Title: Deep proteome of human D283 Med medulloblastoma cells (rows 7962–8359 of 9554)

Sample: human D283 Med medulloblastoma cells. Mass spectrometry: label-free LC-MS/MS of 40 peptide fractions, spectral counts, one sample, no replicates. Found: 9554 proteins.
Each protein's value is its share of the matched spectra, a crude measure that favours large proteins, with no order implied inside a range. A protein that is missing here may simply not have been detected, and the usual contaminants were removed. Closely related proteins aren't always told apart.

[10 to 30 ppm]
gene	description
AANAT	Serotonin N-acetyltransferase
ABAT	4-aminobutyrate aminotransferase, mitochondrial
ACD	Adrenocortical dysplasia protein homolog
ADAT1	tRNA-specific adenosine deaminase 1
ADAT3	Probable inactive tRNA-specific adenosine deaminase-like protein 3
ADGRG2	Adhesion G-protein coupled receptor G2
ADIPOR1	Adiponectin receptor protein 1
AIG1	Androgen-induced gene 1 protein
AKIP1	A-kinase-interacting protein 1
AKIRIN1	Akirin-1
AKTIP	AKT-interacting protein
AMH	Muellerian-inhibiting factor
ANAPC16	Anaphase-promoting complex subunit 16
ANKH	Mineralization regulator ANKH
ANKRA2	Ankyrin repeat family A protein 2
ANKRD16	Ankyrin repeat domain-containing protein 16
ANKRD39	Ankyrin repeat domain-containing protein 39
ANO5	Anoctamin-5
ANTKMT	Adenine nucleotide translocase lysine N-methyltransferase
AP5S1	AP-5 complex subunit sigma-1
APBA3	Amyloid-beta A4 precursor protein-binding family A member 3
ARFGEF3	Brefeldin A-inhibited guanine nucleotide-exchange protein 3
ARHGEF25	Rho guanine nucleotide exchange factor 25
ARK2N	Protein ARK2N
ARL15	ADP-ribosylation factor-like protein 15
ARL8A	ADP-ribosylation factor-like protein 8A
ARSG	Arylsulfatase G
ATG4C	Cysteine protease ATG4C
ATXN3	Ataxin-3
B9D2	B9 domain-containing protein 2
BACE1	Beta-secretase 1
BLOC1S4	Biogenesis of lysosome-related organelles complex 1 subunit 4
BRAF	Serine/threonine-protein kinase B-raf
BTBD3	BTB/POZ domain-containing protein 3
BTG3	Protein BTG3
C1orf216	UPF0500 protein C1orf216
C1orf52	UPF0690 protein C1orf52
C1QL4	Complement C1q-like protein 4
C2orf69	Mitochondrial protein C2orf69
C6orf136	Uncharacterized protein C6orf136
C7orf25	UPF0415 protein C7orf25
C8orf88	Uncharacterized protein C8orf88
CACNG2	Voltage-dependent calcium channel gamma-2 subunit
CAMKMT	Calmodulin-lysine N-methyltransferase
CASTOR2	Cytosolic arginine sensor for mTORC1 subunit 2
CAVIN1	Caveolae-associated protein 1
CBLN1	Cerebellin-1
CCDC120	Coiled-coil domain-containing protein 120
CCDC186	Coiled-coil domain-containing protein 186
CCND2	G1/S-specific cyclin-D2
CCNQ	Cyclin-Q
CD320	CD320 antigen
CD59	CD59 glycoprotein
CD99L2	CD99 antigen-like protein 2
CDK10	Cyclin-dependent kinase 10
CDKN3	Cyclin-dependent kinase inhibitor 3
CDT1	DNA replication factor Cdt1
CENPM	Centromere protein M
CEP104	Centrosomal protein of 104 kDa
CFAP36	Cilia- and flagella-associated protein 36
CHAC2	Glutathione-specific gamma-glutamylcyclotransferase 2
CHLSN	Protein cholesin
CIAO2A	Cytosolic iron-sulfur assembly component 2A
CLSTN3	Calsyntenin-3
CLUAP1	Clusterin-associated protein 1
CMIP	C-Maf-inducing protein
COA4	Cytochrome c oxidase assembly factor 4 homolog, mitochondrial
COL12A1	Collagen alpha-1(XII) chain
COMMD1	COMM domain-containing protein 1
COX16	Cytochrome c oxidase assembly protein COX16 homolog, mitochondrial
COX7A2	Cytochrome c oxidase subunit 7A2, mitochondrial
CREBZF	CREB/ATF bZIP transcription factor
CREG1	Protein CREG1
CRIM1	Cysteine-rich motor neuron 1 protein
CRLF3	Cytokine receptor-like factor 3
CTDSP1	Carboxy-terminal domain RNA polymerase II polypeptide A small phosphatase 1
CTU1	Cytoplasmic tRNA 2-thiolation protein 1
CWC15	Spliceosome-associated protein CWC15 homolog
DACH1	Dachshund homolog 1
DCAF17	DDB1- and CUL4-associated factor 17
DCBLD1	Discoidin, CUB and LCCL domain-containing protein 1
DDX60L	Probable ATP-dependent RNA helicase DDX60-like
DESI1	Desumoylating isopeptidase 1
DIRAS2	GTP-binding protein Di-Ras2
DLC1	Rho GTPase-activating protein 7
DMBX1	Diencephalon/mesencephalon homeobox protein 1
DMTF1	Cyclin-D-binding Myb-like transcription factor 1
DNAJC5	DnaJ homolog subfamily C member 5
DNAL1	Dynein axonemal light chain 1
DOLK	Dolichol kinase
DPP10	Inactive dipeptidyl peptidase 10
DTD1	D-aminoacyl-tRNA deacylase 1
DTWD2	tRNA-uridine aminocarboxypropyltransferase 2
DXO	Decapping and exoribonuclease protein
E2F5	Transcription factor E2F5
E2F8	Transcription factor E2F8
EAPP	E2F-associated phosphoprotein
EEF1AKMT1	EEF1A lysine methyltransferase 1
EEF2KMT	Protein-lysine N-methyltransferase EEF2KMT
EEPD1	Endonuclease/exonuclease/phosphatase family domain-containing protein 1
EID2	EP300-interacting inhibitor of differentiation 2
ELAC1	Zinc phosphodiesterase ELAC protein 1
ELOVL1	Very long chain fatty acid elongase 1
EMB	Embigin
EMC9	ER membrane protein complex subunit 9
EPB41L4B	Band 4.1-like protein 4B
EPHA7	Ephrin type-A receptor 7
EPHX4	Epoxide hydrolase 4
EPOP	Elongin BC and Polycomb repressive complex 2-associated protein
FAM110B	Protein FAM110B
FAM149A	Protein FAM149A
FBN2	Fibrillin-2
FBXL14	F-box/LRR-repeat protein 14
FBXO42	F-box only protein 42
FCHO1	F-BAR domain only protein 1
FEM1A	Protein fem-1 homolog A
FGFR4	Fibroblast growth factor receptor 4
FGFRL1	Fibroblast growth factor receptor-like 1
FHIP1B	FHF complex subunit HOOK-interacting protein 1B
FHOD3	FH1/FH2 domain-containing protein 3
FICD	Protein adenylyltransferase FICD
FKBPL	FK506-binding protein-like
FMN2	Formin-2
FNTB	Protein farnesyltransferase subunit beta
FOXJ2	Forkhead box protein J2
FOXN2	Forkhead box protein N2
FUNDC1	FUN14 domain-containing protein 1
FURIN	Furin
GALNT11	Polypeptide N-acetylgalactosaminyltransferase 11
GALNT16	Polypeptide N-acetylgalactosaminyltransferase 16
GALNT4	Polypeptide N-acetylgalactosaminyltransferase 4
GAREM1	GRB2-associated and regulator of MAPK protein 1
GAS7	Growth arrest-specific protein 7
GCNT4	Beta-1,3-galactosyl-O-glycosyl-glycoprotein beta-1,6-N-acetylglucosaminyltransferase 4
GFER	FAD-linked sulfhydryl oxidase ALR
GGA3	ADP-ribosylation factor-binding protein GGA3
GID4	Glucose-induced degradation protein 4 homolog
GLMP	Glycosylated lysosomal membrane protein
GMCL1	Germ cell-less protein-like 1
GPATCH3	G patch domain-containing protein 3
GPN2	GPN-loop GTPase 2
GPN3	GPN-loop GTPase 3
GPRASP3	G protein-coupled receptor associated sorting protein 3
GSTA3	Glutathione S-transferase A3
GTF2A2	Transcription initiation factor IIA subunit 2
HABP4	Intracellular hyaluronan-binding protein 4
HDDC3	Guanosine-3',5'-bis(diphosphate) 3'-pyrophosphohydrolase MESH1
HERPUD1	Homocysteine-responsive endoplasmic reticulum-resident ubiquitin-like domain member 1 protein
HERPUD2	Homocysteine-responsive endoplasmic reticulum-resident ubiquitin-like domain member 2 protein
HIKESHI	Protein Hikeshi
HMX2	Homeobox protein HMX2
HOXC5	Homeobox protein Hox-C5
HPS4	BLOC-3 complex member HPS4
HSCB	Iron-sulfur cluster co-chaperone protein HscB
HSD11B2	11-beta-hydroxysteroid dehydrogenase type 2
HYCC2	Hyccin 2
IDUA	Alpha-L-iduronidase
IFI30	Gamma-interferon-inducible lysosomal thiol reductase
IFT57	Intraflagellar transport protein 57 homolog
IL1RAP	Interleukin-1 receptor accessory protein
INSIG1	Insulin-induced gene 1 protein
IRAK1BP1	Interleukin-1 receptor-associated kinase 1-binding protein 1
ISCU	Iron-sulfur cluster assembly enzyme ISCU
ITGB3BP	Centromere protein R
JAG2	Protein jagged-2
KCND3	A-type voltage-gated potassium channel KCND3
KCNF1	Voltage-gated potassium channel regulatory subunit KCNF1
KIF1A	Kinesin-like protein KIF1A
KIF24	Kinesin-like protein KIF24
KIF3B	Kinesin-like protein KIF3B
KIZ	Centrosomal protein kizuna
KLHDC3	Kelch domain-containing protein 3
KLHL18	Kelch-like protein 18
L1RE1	LINE-1 retrotransposable element ORF1 protein
L3HYPDH	Trans-3-hydroxy-L-proline dehydratase
LACTBL1	Putative beta-lactamase-like 1
LAPTM4A	Lysosomal-associated transmembrane protein 4A
LATS2	Serine/threonine-protein kinase LATS2
LGALS8	Galectin-8
LGALSL	Galectin-related protein
LMBR1	Limb region 1 protein homolog
LMF1	Lipase maturation factor 1
LSM2	U6 snRNA-associated Sm-like protein LSm2
LYRM1	LYR motif-containing protein 1
LZIC	Protein LZIC
MAFG	Transcription factor MafG
MAGEA12	Melanoma-associated antigen 12
MAP1LC3B2/MAP1LC3B	Microtubule-associated protein 1 light chain 3 beta 2
MAP6	Microtubule-associated protein 6
MAP9	Microtubule-associated protein 9
MAPK6	Mitogen-activated protein kinase 6
MAPK9	Mitogen-activated protein kinase 9
MARVELD1	MARVEL domain-containing protein 1
MAT1A	S-adenosylmethionine synthase isoform type-1
MCTP1	Multiple C2 and transmembrane domain-containing protein 1
MED11	Mediator of RNA polymerase II transcription subunit 11
MED22	Mediator of RNA polymerase II transcription subunit 22
METTL18	Histidine protein methyltransferase 1 homolog
METTL8	tRNA N(3)-cytidine methyltransferase METTL8, mitochondrial
MFSD1	Lysosomal dipeptide transporter MFSD1
MIER3	Mesoderm induction early response protein 3
MIS18A	Protein Mis18-alpha
MKNK2	MAP kinase-interacting serine/threonine-protein kinase 2
MLF1	Myeloid leukemia factor 1
MLH3	DNA mismatch repair protein Mlh3
MLX	Max-like protein X
MPPED2	Metallophosphoesterase MPPED2
MRFAP1	MORF4 family-associated protein 1
MROH8	Protein MROH8
MRPL52	Large ribosomal subunit protein mL52
MRPL57	Large ribosomal subunit protein mL63
MRPS10	Small ribosomal subunit protein uS10m
MT-CO3	Cytochrome c oxidase subunit 3
MTFR2	Mitochondrial fission regulator 2
MZT2A	Mitotic-spindle organizing protein 2A
NAA38	N-alpha-acetyltransferase 38, NatC auxiliary subunit
NAA80	N-alpha-acetyltransferase 80
NAT8L	N-acetylaspartate synthetase
NDFIP1	NEDD4 family-interacting protein 1
NEK3	Serine/threonine-protein kinase Nek3
NEK8	Serine/threonine-protein kinase Nek8
NFKBIB	NF-kappa-B inhibitor beta
NHLRC3	NHL repeat-containing protein 3
NINJ1	Ninjurin-1
NIPA1	Magnesium transporter NIPA1
NLGN4Y	Neuroligin-4, Y-linked
NOL3	Nucleolar protein 3
NR2C2AP	Nuclear receptor 2C2-associated protein
NUS1	Dehydrodolichyl diphosphate synthase complex subunit NUS1
OCLN	Occludin
P2RY1	P2Y purinoceptor 1
P3H2	Prolyl 3-hydroxylase 2
PAK5	Serine/threonine-protein kinase PAK 5
PCMTD2	Protein-L-isoaspartate O-methyltransferase domain-containing protein 2
PDCD2	Programmed cell death protein 2
PDGFC	Platelet-derived growth factor C
PDLIM3	PDZ and LIM domain protein 3
PDZK1	Na(+)/H(+) exchange regulatory cofactor NHE-RF3
PGBD4	PiggyBac transposable element-derived protein 4
PHLDB2	Pleckstrin homology-like domain family B member 2
PHLDB3	Pleckstrin homology-like domain family B member 3
PHYKPL	5-phosphohydroxy-L-lysine phospho-lyase
PITX1	Pituitary homeobox 1
PKDCC	Extracellular tyrosine-protein kinase PKDCC
PLA2G12B	Group XIIB secretory phospholipase A2-like protein
PLEKHA2	Pleckstrin homology domain-containing family A member 2
PLEKHM3	Pleckstrin homology domain-containing family M member 3
PLPPR1	Phospholipid phosphatase-related protein type 1
PLXDC2	Plexin domain-containing protein 2
POLM	DNA-directed DNA/RNA polymerase mu
POLR2G	DNA-directed RNA polymerase II subunit RPB7
POLR2I	DNA-directed RNA polymerase II subunit RPB9
PPP1R9A	Neurabin-1
PPP3CB	Serine/threonine-protein phosphatase 2B catalytic subunit beta isoform
PRDM5	PR domain zinc finger protein 5
PRMT7	Protein arginine N-methyltransferase 7
PROSER2	Proline and serine-rich protein 2
PRXL2B	Prostamide/prostaglandin F synthase
PSMG4	Proteasome assembly chaperone 4
PTCHD1	Patched domain-containing protein 1
PTPRU	Receptor-type tyrosine-protein phosphatase U
PTTG1	Securin
PYROXD2	Pyridine nucleotide-disulfide oxidoreductase domain-containing protein 2
R3HDM2	R3H domain-containing protein 2
RAB11B	Ras-related protein Rab-11B
RAB3C	Ras-related protein Rab-3C
RAP1GAP2	Rap1 GTPase-activating protein 2
RARRES2	Retinoic acid receptor responder protein 2
RASSF1	Ras association domain-containing protein 1
RBIS	Ribosomal biogenesis factor
RBM18	Probable RNA-binding protein 18
RBM41	RNA-binding protein 41
RBPMS	RNA-binding protein with multiple splicing
RBPMS2	RNA-binding protein with multiple splicing 2
RD3	Protein RD3
RECK	Reversion-inducing cysteine-rich protein with Kazal motifs
RETREG2	Reticulophagy regulator 2
RETREG3	Reticulophagy regulator 3
RFFL	E3 ubiquitin-protein ligase rififylin
RFNG	Beta-1,3-N-acetylglucosaminyltransferase radical fringe
RGS10	Regulator of G-protein signaling 10
RGS6	Regulator of G-protein signaling 6
RMI2	RecQ-mediated genome instability protein 2
RNF130	E3 ubiquitin-protein ligase RNF130
RNF157	E3 ubiquitin ligase RNF157
RNF187	E3 ubiquitin-protein ligase RNF187
RNF26	E3 ubiquitin-protein ligase RNF26
RNFT2	E3 ubiquitin-protein ligase RNFT2
RORA	Nuclear receptor ROR-alpha
S100A16	Protein S100-A16
S100A4	Protein S100-A4
SAAL1	Protein SAAL1
SAP30L	Histone deacetylase complex subunit SAP30L
SBK2	Serine/threonine-protein kinase SBK2
SCARA3	Scavenger receptor class A member 3
SDK1	Protein sidekick-1
SEMA4B	Semaphorin-4B
SEPTIN4	Septin-4
SEPTIN6	Septin-6
SIRT4	NAD-dependent protein lipoamidase sirtuin-4, mitochondrial
SIVA1	Apoptosis regulatory protein Siva
SIX4	Homeobox protein SIX4
SIX5	Homeobox protein SIX5
SKA2	Spindle and kinetochore-associated protein 2
SLC10A7	Sodium/bile acid cotransporter 7
SLC18A3	Vesicular acetylcholine transporter
SLC19A2	Thiamine transporter 1
SLC22A5	Organic cation/carnitine transporter 2
SLC2A4	Solute carrier family 2, facilitated glucose transporter member 4
SLC39A1	Zinc transporter ZIP1
SMYD5	Protein-lysine N-trimethyltransferase SMYD5
SNX11	Sorting nexin-11
SOX7	Transcription factor SOX-7
SPPL3	Signal peptide peptidase-like 3
SRD5A3	Polyprenal reductase
SSH3	Protein phosphatase Slingshot homolog 3
SSTR2	Somatostatin receptor type 2
STAG3	Cohesin subunit SA-3
STOML1	Stomatin-like protein 1
STYX	Serine/threonine/tyrosine-interacting protein
SYDE2	Rho GTPase-activating protein SYDE2
SYF2	Pre-mRNA-splicing factor SYF2
SYNGR2	Synaptogyrin-2
TACC2	Transforming acidic coiled-coil-containing protein 2
TBC1D12	TBC1 domain family member 12
TBC1D32	Protein broad-minded
TBX18	T-box transcription factor TBX18
TDP2	Tyrosyl-DNA phosphodiesterase 2
TEAD4	Transcriptional enhancer factor TEF-3
THAP10	THAP domain-containing protein 10
THG1L	Probable tRNA(His) guanylyltransferase
TIAM2	Rho guanine nucleotide exchange factor TIAM2
TIFA	TRAF-interacting protein with FHA domain-containing protein A
TLNRD1	Talin rod domain-containing protein 1
TMED1	Transmembrane emp24 domain-containing protein 1
TMEM101	Transmembrane protein 101
TMEM120A	Transmembrane protein 120A
TMEM126A	Transmembrane protein 126A
TMEM147	BOS complex subunit TMEM147
TMEM167A	Protein kish-A
TMEM184B	Transmembrane protein 184B
TMEM186	Transmembrane protein 186
TMEM74	Transmembrane protein 74
TP53I13	Tumor protein p53-inducible protein 13
TRAIP	E3 ubiquitin-protein ligase TRAIP
TRAM2	Translocating chain-associated membrane protein 2
TRIM45	E3 ubiquitin-protein ligase TRIM45
TSPAN9	Tetraspanin-9
TSSC4	U5 small nuclear ribonucleoprotein TSSC4
TTBK2	Tau-tubulin kinase 2
TTN	Titin
TTYH2	Protein tweety homolog 2
TUBA4A	Tubulin alpha-4A chain
UBE2H	Ubiquitin-conjugating enzyme E2 H
UBTD2	Ubiquitin domain-containing protein 2
UGCG	Ceramide glucosyltransferase
UPF3A	Regulator of nonsense transcripts 3A
UPRT	Uracil phosphoribosyltransferase homolog
USP51	Ubiquitin carboxyl-terminal hydrolase 51
UTP14C	U3 small nucleolar RNA-associated protein 14 homolog C
VCPKMT	Protein N-lysine methyltransferase METTL21D
VMA22	Vacuolar ATPase assembly protein VMA22
WDR17	WD repeat-containing protein 17
WDR83	WD repeat domain-containing protein 83
WDSUB1	WD repeat, SAM and U-box domain-containing protein 1
YPEL5	Protein yippee-like 5
ZBTB26	Zinc finger and BTB domain-containing protein 26
ZBTB47	Zinc finger and BTB domain-containing protein 47
ZCCHC2	Zinc finger CCHC domain-containing protein 2
ZCCHC24	Zinc finger CCHC domain-containing protein 24
ZDHHC20	Palmitoyltransferase ZDHHC20
ZDHHC22	Palmitoyltransferase ZDHHC22
ZFYVE21	Zinc finger FYVE domain-containing protein 21
ZNF114	Zinc finger protein 114
ZNF182	Zinc finger protein 182
ZNF260	Zinc finger protein 260
ZNF324B	Zinc finger protein 324B
ZNF347	Zinc finger protein 347
ZNF382	Zinc finger protein 382
ZNF385A	Zinc finger protein 385A
ZNF431	Zinc finger protein 431
ZNF432	Zinc finger protein 432
ZNF436	Zinc finger protein 436
ZNF443	Zinc finger protein 443
ZNF524	Zinc finger protein 524
ZNF548	Zinc finger protein 548
ZNF557	Zinc finger protein 557
ZNF576	Zinc finger protein 576
ZNF584	Zinc finger protein 584
ZNF615	Zinc finger protein 615
ZNF654	Zinc finger protein 654
ZNF77	Zinc finger protein 77
ZNF784	Zinc finger protein 784
ZNF816	Zinc finger protein 816
ZNF821	Zinc finger protein 821
ZNF84	Zinc finger protein 84
ZNF853	Zinc finger protein 853
ZSCAN12	Zinc finger and SCAN domain-containing protein 12